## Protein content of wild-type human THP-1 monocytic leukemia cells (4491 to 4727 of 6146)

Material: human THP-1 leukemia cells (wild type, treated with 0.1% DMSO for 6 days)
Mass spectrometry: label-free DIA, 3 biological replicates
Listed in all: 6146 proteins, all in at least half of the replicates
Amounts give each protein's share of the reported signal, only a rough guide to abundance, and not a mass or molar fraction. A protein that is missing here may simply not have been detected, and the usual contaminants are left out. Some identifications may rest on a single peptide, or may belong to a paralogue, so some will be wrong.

WDR76: 11 ppm; VEZF1: 11 ppm; SMDT1: 11 ppm; ARID4B: 11 ppm; CTBP1-DT: 11 ppm, found in 2 of 3; ADAP1: 11 ppm; SLC27A2: 11 ppm; TUT4: 11 ppm; TATDN1: 11 ppm, found in 2 of 3; HS3ST3B1: 11 ppm; MRTFB: 11 ppm, found in 2 of 3; CCDC88A: 11 ppm; ORMDL3: 11 ppm; TLE4: 11 ppm; EML3: 11 ppm; GTPBP10: 11 ppm; OSBPL2: 11 ppm; SLC1A4: 11 ppm, found in 2 of 3; PGAP2: 11 ppm, found in 2 of 3; PITHD1: 11 ppm, found in 2 of 3; OR5AU1: 11 ppm, found in 2 of 3; PRKAB1: 11 ppm; MAP2K4: 11 ppm.
NMNAT1: 11 ppm; PCBP3: 11 ppm, found in 2 of 3; CISD2: 11 ppm; TMED8: 11 ppm; COQ8B: 11 ppm; GINS3: 11 ppm; TMEM135: 11 ppm; RFFL: 11 ppm; FECH: 11 ppm; PDCD2L: 11 ppm; SP2: 11 ppm; ADA2: 11 ppm; ACAD8: 11 ppm; MTARC1: 11 ppm; CDK19: 11 ppm; B4GALT2: 11 ppm; POLR3A: 11 ppm; SRC: 11 ppm; TSHR: 11 ppm, found in 2 of 3; PPP1R3D: 11 ppm; ITGA7: 11 ppm; PLA2G15: 11 ppm; DDB2: 10 ppm.
CWC25: 10 ppm; UBE3C: 10 ppm, found in 2 of 3; TTC19: 10 ppm; TTC9: 10 ppm, found in 2 of 3; MLLT1: 10 ppm; DNAJC21: 10 ppm; TAF7: 10 ppm; RAB24: 10 ppm; ZNF195: 10 ppm, found in 2 of 3; FSBP: 10 ppm; RUNDC1: 10 ppm; ATP23: 10 ppm; CHMP7: 10 ppm, found in 2 of 3; HELZ: 10 ppm; SIRPB1: 10 ppm; FAM204A: 10 ppm; DAG1: 10 ppm; INTS6: 10 ppm; MEN1: 10 ppm; YTHDF1: 10 ppm; SMOX: 10 ppm; ADD3: 10 ppm; BLTP2: 10 ppm.
RBM12B-AS1: 10 ppm; EIF3C: 10 ppm, found in 2 of 3; DRGX: 10 ppm, found in 2 of 3; PNMA2: 10 ppm; EXOC8: 10 ppm; CDK11B: 10 ppm, found in 2 of 3; TRIM56: 10 ppm; ANAPC2: 10 ppm; FGFR1OP2: 10 ppm; MRPL19: 10 ppm; BEND3: 10 ppm; TLK1: 10 ppm; SREBF2: 10 ppm; DMAC2L: 10 ppm; POP7: 10 ppm; ABHD17A: 10 ppm; ACAD10: 10 ppm; PMF1: 10 ppm; CASP4: 10 ppm; SEPTIN5: 10 ppm; MUC4: 10 ppm, found in 2 of 3; RABGEF1: 10 ppm; ISOC2: 10 ppm, found in 2 of 3.
MSL1: 10 ppm; SLC7A6: 10 ppm; KHNYN: 10 ppm; FXR2: 10 ppm; FBXL18: 10 ppm; SCYL2: 10 ppm; CCDC50: 10 ppm; PDE3B: 10 ppm; DERPC: 10 ppm; CUSTOS: 10 ppm; NR2C2AP: 10 ppm; CYTL1: 10 ppm, found in 2 of 3; KIF4A: 10 ppm; LPCAT3: 10 ppm; HGH1: 10 ppm; TSLP: 10 ppm; CYB5R2: 10 ppm, found in 2 of 3; INTS5: 10 ppm; NSMCE1: 10 ppm; PASK: 10 ppm; TRAF6: 10 ppm, found in 2 of 3; RRAS2: 10 ppm; GPC4: 9.9 ppm.
LEUTX: 9.9 ppm; PDCD2: 9.9 ppm; POLR2K: 9.9 ppm, found in 2 of 3; TSC22D2: 9.9 ppm; ATP11A: 9.9 ppm; SLC17A5: 9.9 ppm; POGLUT3: 9.9 ppm, found in 2 of 3; DMAC2: 9.8 ppm; ORC6: 9.8 ppm; CDCA8: 9.8 ppm; GPR61: 9.8 ppm; UBE2T: 9.8 ppm; B3GAT3: 9.8 ppm; NSMAF: 9.8 ppm, found in 2 of 3; POTED: 9.8 ppm; PRKAG1: 9.8 ppm; BICD2: 9.8 ppm; FN1: 9.7 ppm, found in 2 of 3; CASC3: 9.7 ppm; MAP4K1: 9.7 ppm; SNRNP27: 9.7 ppm, found in 2 of 3; PRKAR2B: 9.7 ppm; ALAS1: 9.7 ppm.
PALM2AKAP2: 9.7 ppm; GTF2E2: 9.7 ppm; INPP5B: 9.7 ppm; UNK: 9.7 ppm; CRLF3: 9.7 ppm; TANC1: 9.7 ppm; UIMC1: 9.7 ppm; TTK: 9.7 ppm; UBE2F: 9.7 ppm; DCP1B: 9.6 ppm; TRAF3IP3: 9.6 ppm; TLR10: 9.6 ppm; AP4M1: 9.6 ppm; HEATR5A: 9.6 ppm; ANAPC11: 9.6 ppm; SETMAR: 9.6 ppm; INTS10: 9.6 ppm; CLLU1-AS1: 9.6 ppm, found in 2 of 3; NUFIP1: 9.6 ppm; BRINP2: 9.6 ppm; GPATCH11: 9.6 ppm, found in 2 of 3; BCL2: 9.6 ppm, found in 2 of 3; MED15: 9.6 ppm.
IPO13: 9.6 ppm; KLHL22: 9.6 ppm, found in 2 of 3; ITK: 9.6 ppm; TMC7: 9.5 ppm; CD302: 9.5 ppm; BNIP3: 9.5 ppm; MBD1: 9.5 ppm; LMBRD2: 9.5 ppm; MX2: 9.5 ppm; SNX15: 9.5 ppm; GOLGA5: 9.5 ppm; FRA10AC1: 9.5 ppm, found in 2 of 3; TIMM17A: 9.5 ppm; ZGPAT: 9.5 ppm, found in 2 of 3; PXN: 9.5 ppm; INTU: 9.5 ppm, found in 2 of 3; VPS37A: 9.5 ppm; KIF23: 9.4 ppm; GOLGA8M: 9.4 ppm; SETD7: 9.4 ppm; TYSND1: 9.4 ppm; AP5Z1: 9.4 ppm; HERC2: 9.4 ppm.
NPM2: 9.4 ppm; ABRAXAS1: 9.4 ppm, found in 2 of 3; MYCBP: 9.4 ppm; B3GALNT2: 9.4 ppm; FNTB: 9.4 ppm; TRAFD1: 9.4 ppm; DTWD2: 9.4 ppm; SPEN: 9.4 ppm; TLK2: 9.3 ppm; GNPNAT1: 9.3 ppm; TMIGD3: 9.3 ppm, found in 2 of 3; LPP: 9.3 ppm; SYAP1: 9.3 ppm; GNA11: 9.3 ppm; FANCM: 9.3 ppm; GSE1: 9.3 ppm; BCKDK: 9.2 ppm; FAR1: 9.2 ppm, found in 2 of 3; SORT1: 9.2 ppm; FOXD1: 9.2 ppm; ZFC3H1: 9.2 ppm; UQCC6: 9.2 ppm, found in 2 of 3; CKAP2: 9.2 ppm.
VPS13A: 9.2 ppm; SRBD1: 9.2 ppm; MRM3: 9.2 ppm; PHAX: 9.2 ppm; CRTC1: 9.2 ppm; COG8: 9.2 ppm; RIN3: 9.1 ppm; LUZP1: 9.1 ppm; CEP43: 9.1 ppm; GLCCI1: 9.1 ppm; PPP1R12C: 9.1 ppm; EDEM3: 9.1 ppm; LRWD1: 9.1 ppm; HSDL1: 9.1 ppm; ZNF292: 9.1 ppm; SAMSN1: 9.1 ppm; DYM: 9.1 ppm; MCRS1: 9 ppm; COG2: 9 ppm; P2RY8: 9 ppm, found in 2 of 3; SRY: 9 ppm; MSRB3: 9 ppm; ERGIC1: 9 ppm.
NCCRP1: 9 ppm; METTL15: 9 ppm; IKBKG: 9 ppm; HELB: 9 ppm; NUBP2: 9 ppm, found in 2 of 3; ORC1: 9 ppm; TSC22D4: 8.9 ppm.